## TG 22:1_18:2_22:6

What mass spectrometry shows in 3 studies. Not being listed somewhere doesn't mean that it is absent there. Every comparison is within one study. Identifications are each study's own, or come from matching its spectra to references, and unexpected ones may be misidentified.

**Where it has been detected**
skeletal muscle (Danio rerio) [1 study]
kidney (Mus musculus) [1 study]
liver (Mus musculus) [1 study]